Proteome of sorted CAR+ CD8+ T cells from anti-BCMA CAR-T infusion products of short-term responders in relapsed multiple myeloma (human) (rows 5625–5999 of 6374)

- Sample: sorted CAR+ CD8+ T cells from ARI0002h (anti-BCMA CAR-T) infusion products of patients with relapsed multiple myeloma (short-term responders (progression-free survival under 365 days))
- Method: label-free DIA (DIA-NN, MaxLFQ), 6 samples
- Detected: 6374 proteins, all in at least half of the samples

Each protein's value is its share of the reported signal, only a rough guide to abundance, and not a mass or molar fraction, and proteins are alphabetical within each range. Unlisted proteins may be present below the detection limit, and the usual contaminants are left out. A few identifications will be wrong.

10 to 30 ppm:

| gene | name |
| --- | --- |
| ABCB1 | ATP-dependent translocase ABCB1 |
| ABCB6 | ATP-binding cassette sub-family B member 6 |
| ABHD17A | Alpha/beta hydrolase domain-containing protein 17A |
| ADNP2 | Activity-dependent neuroprotector homeobox protein 2 |
| ADPRH | ADP-ribosylhydrolase ARH1 |
| AGAP3 | Arf-GAP with GTPase, ANK repeat and PH domain-containing protein 3 |
| AMPD3 | AMP deaminase 3 |
| ANKRD10 | Ankyrin repeat domain-containing protein 10 |
| AP4B1 | AP-4 complex subunit beta-1 |
| ARHGAP26 | Rho GTPase-activating protein 26 |
| ARL2BP | ADP-ribosylation factor-like protein 2-binding protein |
| ATP1A3 | Sodium/potassium-transporting ATPase subunit alpha-3 |
| ATP5MJ | ATP synthase F(0) complex subunit j, mitochondrial |
| ATXN1 | Ataxin-1 |
| BRD7 | Bromodomain-containing protein 7 |
| C1GALT1C1 | C1GALT1-specific chaperone 1 |
| C5orf24 | UPF0461 protein C5orf24 |
| C9orf40 | Uncharacterized protein C9orf40 |
| CA5B | Carbonic anhydrase 5B, mitochondrial |
| CASP9 | Caspase-9 |
| CCDC102A | Coiled-coil domain-containing protein 102A |
| CCDC88C | Protein Daple |
| CCL3/CCL3L1 | C-C motif chemokine 3 |
| CD200R1 | Cell surface glycoprotein CD200 receptor 1 |
| CD27 | CD27 antigen |
| CD96 | T-cell surface protein tactile |
| CENATAC | Centrosomal AT-AC splicing factor |
| CKAP2L | Cytoskeleton-associated protein 2-like |
| CLASRP | CLK4-associating serine/arginine rich protein |
| CLN6 | Ceroid-lipofuscinosis neuronal protein 6 |
| DDHD2 | Triacylglycerol hydrolase DDHD2 |
| DIS3L | DIS3-like exonuclease 1 |
| EAPP | E2F-associated phosphoprotein |
| EGLN1 | Egl nine homolog 1 |
| ELOVL4 | Very long chain fatty acid elongase 4 |
| ERCC4 | DNA repair endonuclease XPF |
| EXD2 | Exonuclease 3'-5' domain-containing protein 2 |
| FBXL15 | F-box/LRR-repeat protein 15 |
| FKRP | Ribitol 5-phosphate transferase FKRP |
| GCC2 | GRIP and coiled-coil domain-containing protein 2 |
| GCHFR | GTP cyclohydrolase 1 feedback regulatory protein |
| GTPBP2 | GTP-binding protein 2 |
| HASPIN | Serine/threonine-protein kinase haspin |
| HEBP1 | Heme-binding protein 1 |
| HMGXB4 | HMG domain-containing protein 4 |
| HSCB | Iron-sulfur cluster co-chaperone protein HscB |
| IFI44 | Interferon-induced protein 44 |
| IFNGR1 | Interferon gamma receptor 1 |
| IL27RA | Interleukin-27 receptor subunit alpha |
| ING1 | Inhibitor of growth protein 1 |
| IP6K1 | Inositol hexakisphosphate kinase 1 |
| IPO13 | Importin-13 |
| JAML | Junctional adhesion molecule-like |
| KATNB1 | Katanin p80 WD40 repeat-containing subunit B1 |
| KLC4 | Kinesin light chain 4 |
| KLRK1 | NKG2-D type II integral membrane protein |
| KSR1 | Kinase suppressor of Ras 1 |
| LAMTOR2 | Ragulator complex protein LAMTOR2 |
| LDB1 | LIM domain-binding protein 1 |
| LIF | Leukemia inhibitory factor |
| LIN54 | Protein lin-54 homolog |
| LRR1 | Leucine-rich repeat protein 1 |
| LRRC41 | Leucine-rich repeat-containing protein 41 |
| LRRC8D | Volume-regulated anion channel subunit LRRC8D |
| MAP3K1 | Mitogen-activated protein kinase kinase kinase 1 |
| MAP3K7 | Mitogen-activated protein kinase kinase kinase 7 |
| MBD4 | Methyl-CpG-binding domain protein 4 |
| MED8 | Mediator of RNA polymerase II transcription subunit 8 |
| METTL5 | rRNA N(6)-adenosine-methyltransferase METTL5 |
| MRFAP1 | MORF4 family-associated protein 1 |
| MSL3 | MSL complex subunit 3 |
| MT-ND1 | NADH-ubiquinone oxidoreductase chain 1 |
| MTSS1 | Protein MTSS 1 |
| MVB12B | Multivesicular body subunit 12B |
| NARF | Nuclear prelamin A recognition factor |
| NLRP1 | NACHT, LRR and PYD domains-containing protein 1 |
| NOTCH1 | Neurogenic locus notch homolog protein 1 |
| NUDT18 | 8-oxo-dGDP phosphatase NUDT18 |
| NUDT9 | ADP-ribose pyrophosphatase, mitochondrial |
| OGFOD3 | 2-oxoglutarate and iron-dependent oxygenase domain-containing protein 3 |
| OSBPL2 | Oxysterol-binding protein-related protein 2 |
| OSM | Oncostatin-M |
| OXSM | 3-oxoacyl-[acyl-carrier-protein] synthase, mitochondrial |
| P4HTM | Transmembrane prolyl 4-hydroxylase |
| PAK4 | Serine/threonine-protein kinase PAK 4 |
| PAPOLG | Poly(A) polymerase gamma |
| PARP16 | Protein mono-ADP-ribosyltransferase PARP16 |
| PARP2 | Poly [ADP-ribose] polymerase 2 |
| PARS2 | Probable proline--tRNA ligase, mitochondrial |
| PDE4DIP | Myomegalin |
| PDE7A | High affinity 3',5'-cyclic-AMP phosphodiesterase 7A |
| PHC3 | Polyhomeotic-like protein 3 |
| PITPNC1 | Cytoplasmic phosphatidylinositol transfer protein 1 |
| PLA2G15 | Lysosomal phospholipase A and acyltransferase |
| PLEKHF2 | Pleckstrin homology domain-containing family F member 2 |
| PLPP1 | Phospholipid phosphatase 1 |
| PLPP6 | Polyisoprenoid diphosphate/phosphate phosphohydrolase PLPP6 |
| POLE2 | DNA polymerase epsilon subunit 2 |
| POLR3E | DNA-directed RNA polymerase III subunit RPC5 |
| POMGNT1 | Protein O-linked-mannose beta-1,2-N-acetylglucosaminyltransferase 1 |
| PPM1D | Protein phosphatase 1D |
| PRDM1 | PR domain zinc finger protein 1 |
| PRR12 | Proline-rich protein 12 |
| PTGIS | Prostacyclin synthase |
| PTPN18 | Tyrosine-protein phosphatase non-receptor type 18 |
| PUSL1 | tRNA pseudouridine synthase-like 1 |
| RABEP2 | Rab GTPase-binding effector protein 2 |
| RC3H1 | Roquin-1 |
| RFXAP | Regulatory factor X-associated protein |
| RINL | Ras and Rab interactor-like protein |
| RNF170 | E3 ubiquitin-protein ligase RNF170 |
| RNF34 | E3 ubiquitin-protein ligase RNF34 |
| RPE | Ribulose-phosphate 3-epimerase |
| RSRC1 | Serine/Arginine-related protein 53 |
| SDF2 | Stromal cell-derived factor 2 |
| SDHAF2 | Succinate dehydrogenase assembly factor 2, mitochondrial |
| SENP7 | Sentrin-specific protease 7 |
| SETD4 | SET domain-containing protein 4 |
| SIRT1 | NAD-dependent protein deacetylase sirtuin-1 |
| SIRT6 | NAD-dependent protein deacylase sirtuin-6 |
| SLC12A9 | Solute carrier family 12 member 9 |
| SLC25A28 | Mitoferrin-2 |
| SLC26A6 | Solute carrier family 26 member 6 |
| SMDT1 | Essential MCU regulator, mitochondrial |
| SORT1 | Sortilin |
| SPATS2 | Spermatogenesis-associated serine-rich protein 2 |
| SPRYD4 | SPRY domain-containing protein 4 |
| SREBF2 | Sterol regulatory element-binding protein 2 |
| SSH2 | Protein phosphatase Slingshot homolog 2 |
| STK11IP | Serine/threonine-protein kinase 11-interacting protein |
| SUPT20H | Transcription factor SPT20 homolog |
| TATDN1 | Deoxyribonuclease TATDN1 |
| TGFBR1 | TGF-beta receptor type-1 |
| TIPIN | TIMELESS-interacting protein |
| TM6SF1 | Transmembrane 6 superfamily member 1 |
| TMEM59 | Transmembrane protein 59 |
| TMLHE | Trimethyllysine dioxygenase, mitochondrial |
| TMPPE | Transmembrane protein with metallophosphoesterase domain |
| TOP3B | DNA topoisomerase 3-beta-1 |
| TRIM38 | E3 ubiquitin-protein ligase TRIM38 |
| TRIM59 | Tripartite motif-containing protein 59 |
| TRMT61B | tRNA (adenine(58)-N(1))-methyltransferase, mitochondrial |
| TRMU | Mitochondrial tRNA-specific 2-thiouridylase 1 |
| TTC33 | Tetratricopeptide repeat protein 33 |
| TXLNG | Gamma-taxilin |
| TYW1 | S-adenosyl-L-methionine-dependent tRNA 4-demethylwyosine synthase TYW1 |
| UBE2J2 | Ubiquitin-conjugating enzyme E2 J2 |
| UBR3 | E3 ubiquitin-protein ligase UBR3 |
| UQCC4 | Ubiquinol-cytochrome c reductase complex assembly factor 4 |
| USF1 | Upstream stimulatory factor 1 |
| USP32 | Ubiquitin carboxyl-terminal hydrolase 32 |
| VHL | von Hippel-Lindau disease tumor suppressor |
| WDR41 | WD repeat-containing protein 41 |
| WDR7 | WD repeat-containing protein 7 |
| WDR83 | WD repeat domain-containing protein 83 |
| WRAP53 | Telomerase Cajal body protein 1 |
| YIPF1 | Protein YIPF1 |
| ZBED1 | E3 SUMO-protein ligase ZBED1 |
| ZBTB21 | Zinc finger and BTB domain-containing protein 21 |
| ZBTB8OS | Protein archease |
| ZCCHC3 | Zinc finger CCHC domain-containing protein 3 |
| ZDHHC21 | Palmitoyltransferase ZDHHC21 |
| ZFYVE1 | Zinc finger FYVE domain-containing protein 1 |
| ZNF320 | Zinc finger protein 320 |
| ZNF865 | Zinc finger protein 865 |
| ZNG1B/ZNG1A | Zinc-regulated GTPase metalloprotein activator 1B |
| ZNHIT2 | Zinc finger HIT domain-containing protein 2 |

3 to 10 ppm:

| gene | description |
| --- | --- |
| ACYP2 | Acylphosphatase-2 |
| AFTPH | Aftiphilin |
| AHR | Aryl hydrocarbon receptor |
| AKAP11 | A-kinase anchor protein 11 |
| AKTIP | AKT-interacting protein |
| ALG13 | UDP-N-acetylglucosamine transferase subunit ALG13 |
| ANKRD28 | Serine/threonine-protein phosphatase 6 regulatory ankyrin repeat subunit A |
| AP5S1 | AP-5 complex subunit sigma-1 |
| APH1A | Gamma-secretase subunit APH-1A |
| ARAP2 | Arf-GAP with Rho-GAP domain, ANK repeat and PH domain-containing protein 2 |
| ARID5B | AT-rich interactive domain-containing protein 5B |
| ATG2A | Autophagy-related protein 2 homolog A |
| ATOX1 | Copper transport protein ATOX1 |
| BAHD1 | Bromo adjacent homology domain-containing 1 protein |
| BEND3 | BEN domain-containing protein 3 |
| BICRAL | BRD4-interacting chromatin-remodeling complex-associated protein-like |
| BIRC5 | Baculoviral IAP repeat-containing protein 5 |
| BRAP | BRCA1-associated protein |
| C18orf21 | UPF0711 protein C18orf21 |
| CAAP1 | Caspase activity and apoptosis inhibitor 1 |
| CAMLG | Guided entry of tail-anchored proteins factor CAMLG |
| CARD8 | Caspase recruitment domain-containing protein 8 |
| CCDC61 | Centrosomal protein CCDC61 |
| CCNC | Cyclin-C |
| CD9 | CD9 antigen |
| CDAN1 | Codanin-1 |
| CDC37L1 | Hsp90 co-chaperone Cdc37-like 1 |
| CDK10 | Cyclin-dependent kinase 10 |
| CDK19 | Cyclin-dependent kinase 19 |
| CDK4 | Cyclin-dependent kinase 4 |
| CEACAM1 | Cell adhesion molecule CEACAM1 |
| CENPO | Centromere protein O |
| CEP350 | Centrosome-associated protein 350 |
| CEP85 | Centrosomal protein of 85 kDa |
| CHPF | Chondroitin sulfate synthase 2 |
| CHST12 | Carbohydrate sulfotransferase 12 |
| CLEC16A | Protein CLEC16A |
| COP1 | E3 ubiquitin-protein ligase COP1 |
| CPQ | Carboxypeptidase Q |
| CRTC3 | CREB-regulated transcription coactivator 3 |
| CRYL1 | Lambda-crystallin homolog |
| CTBS | Di-N-acetylchitobiase |
| CTU1 | Cytoplasmic tRNA 2-thiolation protein 1 |
| CUEDC2 | CUE domain-containing protein 2 |
| CWF19L2 | CWF19-like protein 2 |
| D2HGDH | D-2-hydroxyglutarate dehydrogenase, mitochondrial |
| DCAF16 | DDB1- and CUL4-associated factor 16 |
| DCTD | Deoxycytidylate deaminase |
| DCUN1D3 | DCN1-like protein 3 |
| DHX34 | Probable ATP-dependent RNA helicase DHX34 |
| DONSON | Protein downstream neighbor of Son |
| DPH6 | Diphthine--ammonia ligase |
| DYNC2I2 | Cytoplasmic dynein 2 intermediate chain 2 |
| E2F3 | Transcription factor E2F3 |
| E2F8 | Transcription factor E2F8 |
| EMP3 | Epithelial membrane protein 3 |
| FAM120C | Constitutive coactivator of PPAR-gamma-like protein 2 |
| FAM241A | Uncharacterized protein FAM241A |
| FANCL | E3 ubiquitin-protein ligase FANCL |
| FBXL20 | F-box/LRR-repeat protein 20 |
| FBXO45 | F-box/SPRY domain-containing protein 1 |
| FHL1 | Four and a half LIM domains protein 1 |
| FOXJ3 | Forkhead box protein J3 |
| GALNT3 | Polypeptide N-acetylgalactosaminyltransferase 3 |
| GGNBP2 | Gametogenetin-binding protein 2 |
| GGPS1 | Geranylgeranyl pyrophosphate synthase |
| GOLGA8O/GOLGA8N/GOLGA8Q/… | Golgin subfamily A member 8O |
| GPR108 | Protein GPR108 |
| GTF2A2 | Transcription initiation factor IIA subunit 2 |
| GXYLT1 | Glucoside xylosyltransferase 1 |
| HDAC10 | Polyamine deacetylase HDAC10 |
| HGSNAT | Heparan-alpha-glucosaminide N-acetyltransferase |
| HINT3 | Adenosine 5'-monophosphoramidase HINT3 |
| HYCC2 | Hyccin 2 |
| IDUA | Alpha-L-iduronidase |
| IL21R | Interleukin-21 receptor |
| INO80B | INO80 complex subunit B |
| IQGAP3 | Ras GTPase-activating-like protein IQGAP3 |
| ISCA1 | Iron-sulfur cluster assembly 1 homolog, mitochondrial |
| ITGA6 | Integrin alpha-6 |
| ITGB1BP1 | Integrin beta-1-binding protein 1 |
| ITM2C | Integral membrane protein 2C |
| JAK2 | Tyrosine-protein kinase JAK2 |
| JUN | Transcription factor Jun |
| KCTD12 | BTB/POZ domain-containing protein KCTD12 |
| KDELR1 | ER lumen protein-retaining receptor 1 |
| KDM1B | Lysine-specific histone demethylase 2 |
| LENG9 | Leukocyte receptor cluster member 9 |
| LRP10 | Low-density lipoprotein receptor-related protein 10 |
| MAP2K6 | Dual specificity mitogen-activated protein kinase kinase 6 |
| MAST3 | Microtubule-associated serine/threonine-protein kinase 3 |
| MBOAT1 | Membrane-bound glycerophospholipid O-acyltransferase 1 |
| MED26 | Mediator of RNA polymerase II transcription subunit 26 |
| METTL17 | Ribosome assembly protein METTL17, mitochondrial |
| MFNG | Beta-1,3-N-acetylglucosaminyltransferase manic fringe |
| MGA | MAX gene-associated protein |
| MGAT4A | Alpha-1,3-mannosyl-glycoprotein 4-beta-N-acetylglucosaminyltransferase A |
| MICU1 | Calcium uptake protein 1, mitochondrial |
| MKRN2 | E3 ubiquitin-protein ligase makorin-2 |
| MLST8 | Target of rapamycin complex subunit LST8 |
| MND1 | Meiotic nuclear division protein 1 homolog |
| MOSPD1 | Motile sperm domain-containing protein 1 |
| MPV17L2 | Mpv17-like protein 2 |
| MRM2 | rRNA methyltransferase 2, mitochondrial |
| MSRB2 | Methionine-R-sulfoxide reductase B2, mitochondrial |
| MTG1 | Mitochondrial ribosome-associated GTPase 1 |
| MTMR3 | Phosphatidylinositol-3,5-bisphosphate 3-phosphatase MTMR3 |
| MUL1 | Mitochondrial ubiquitin ligase activator of NFKB 1 |
| MUS81 | Structure-specific endonuclease subunit MUS81 |
| MYO1B | Unconventional myosin-Ib |
| N4BP2 | NEDD4-binding protein 2 |
| NAA80 | N-alpha-acetyltransferase 80 |
| NAT1 | Arylamine N-acetyltransferase 1 |
| NDFIP2 | NEDD4 family-interacting protein 2 |
| NFATC1 | Nuclear factor of activated T-cells, cytoplasmic 1 |
| NFIL3 | Nuclear factor interleukin-3-regulated protein |
| NMRK1 | Nicotinamide riboside kinase 1 |
| NOTCH2 | Neurogenic locus notch homolog protein 2 |
| NSUN6 | tRNA (cytosine(72)-C(5))-methyltransferase NSUN6 |
| NT5C | 5'(3')-deoxyribonucleotidase, cytosolic type |
| NT5E | 5'-nucleotidase |
| NUBPL | Iron-sulfur cluster transfer protein NUBPL |
| NUMBL | Numb-like protein |
| OFD1 | Centriole and centriolar satellite protein OFD1 |
| P2RY8 | S-geranylgeranyl-glutathione receptor P2RY8 |
| P4HA2 | Prolyl 4-hydroxylase subunit alpha-2 |
| PAK1 | Serine/threonine-protein kinase PAK 1 |
| PAN3 | PAN2-PAN3 deadenylation complex subunit PAN3 |
| PGPEP1 | Pyroglutamyl-peptidase 1 |
| PHACTR4 | Phosphatase and actin regulator 4 |
| PHF11 | PHD finger protein 11 |
| PIGX | GPI alpha-1,4-mannosyltransferase I, stabilizing subunit |
| PIKFYVE | 1-phosphatidylinositol 3-phosphate 5-kinase |
| PMS1 | PMS1 protein homolog 1 |
| POF1B | Protein POF1B |
| POLD4 | DNA polymerase delta subunit 4 |
| PPDPF | Pancreatic progenitor cell differentiation and proliferation factor |
| PPP2R5B | Serine/threonine-protein phosphatase 2A 56 kDa regulatory subunit beta isoform |
| PPTC7 | Protein phosphatase PTC7 homolog |
| PRDM2 | PR domain zinc finger protein 2 |
| PRMT9 | Protein arginine N-methyltransferase 9 |
| PTAR1 | Protein prenyltransferase alpha subunit repeat-containing protein 1 |
| PTGER4 | Prostaglandin E2 receptor EP4 subtype |
| PTRH1 | Peptidyl-tRNA hydrolase |
| PWWP3A | PWWP domain-containing DNA repair factor 3A |
| RAD54B | DNA repair and recombination protein RAD54B |
| RBM4B | RNA-binding protein 4B |
| RECQL4 | ATP-dependent DNA helicase Q4 |
| RGPD8 | RANBP2-like and GRIP domain-containing protein 8 |
| RILPL2 | RILP-like protein 2 |
| RLF | Zinc finger protein Rlf |
| RNASEL | 2-5A-dependent ribonuclease |
| RNF13 | E3 ubiquitin-protein ligase RNF13 |
| RNF220 | E3 ubiquitin-protein ligase RNF220 |
| RSPRY1 | RING finger and SPRY domain-containing protein 1 |
| SAP30 | Histone deacetylase complex subunit SAP30 |
| SIAE | Sialate O-acetylesterase |
| SIRT3 | NAD-dependent protein deacetylase sirtuin-3, mitochondrial |
| SKA1 | SKA complex subunit 1 |
| SLA | Src-like-adapter |
| SLC12A7 | Solute carrier family 12 member 7 |
| SLC16A7 | Monocarboxylate transporter 2 |
| SLC25A17 | Peroxisomal membrane protein PMP34 |
| SLC30A5 | Proton-coupled zinc antiporter SLC30A5 |
| SLC35C1 | GDP-fucose transporter 1 |
| SLC5A6 | Sodium-dependent multivitamin transporter |
| SLF2 | SMC5-SMC6 complex localization factor protein 2 |
| SMG7 | Nonsense-mediated mRNA decay factor SMG7 |
| SMPD2 | Sphingomyelin phosphodiesterase 2 |
| SNAPC4 | snRNA-activating protein complex subunit 4 |
| SNX8 | Sorting nexin-8 |
| ST8SIA4 | CMP-N-acetylneuraminate-poly-alpha-2,8-sialyltransferase |
| TAF1 | Transcription initiation factor TFIID subunit 1 |
| TAF3 | Transcription initiation factor TFIID subunit 3 |
| TATDN3 | Deoxyribonuclease TATDN3 |
| TAX1BP1 | Tax1-binding protein 1 |
| TEFM | Transcription elongation factor, mitochondrial |
| TGFBRAP1 | Transforming growth factor-beta receptor-associated protein 1 |
| TIMM17A | Mitochondrial import inner membrane translocase subunit Tim17-A |
| TLE4 | Transducin-like enhancer protein 4 |
| TLE5 | TLE family member 5 |
| TMEM243 | Transmembrane protein 243 |
| TMEM94 | Transmembrane protein 94 |
| TMIGD2 | Transmembrane and immunoglobulin domain-containing protein 2 |
| TNFAIP8L2 | Tumor necrosis factor alpha-induced protein 8-like protein 2 |
| TNFSF14 | Tumor necrosis factor ligand superfamily member 14 |
| TNIP2 | TNFAIP3-interacting protein 2 |
| TRAF3 | TNF receptor-associated factor 3 |
| TRAF6 | TNF receptor-associated factor 6 |
| TSC2 | Tuberin |
| TSEN34 | tRNA-splicing endonuclease subunit Sen34 |
| TTC14 | Tetratricopeptide repeat protein 14 |
| UBAC1 | Ubiquitin-associated domain-containing protein 1 |
| URGCP | Up-regulator of cell proliferation |
| USF2 | Upstream stimulatory factor 2 |
| USP34 | Ubiquitin carboxyl-terminal hydrolase 34 |
| UXS1 | UDP-glucuronic acid decarboxylase 1 |
| WDR47 | WD repeat-containing protein 47 |
| WEE1 | Wee1-like protein kinase |
| XPR1 | Solute carrier family 53 member 1 |
| XRCC3 | DNA repair protein XRCC3 |
| XXYLT1 | Xyloside xylosyltransferase 1 |
| ZBTB1 | Zinc finger and BTB domain-containing protein 1 |
| ZBTB40 | Zinc finger and BTB domain-containing protein 40 |
| ZFAND5 | AN1-type zinc finger protein 5 |
| ZNF292 | Zinc finger protein 292 |
| ZNF330 | Zinc finger protein 330 |
| ZNF644 | Zinc finger protein 644 |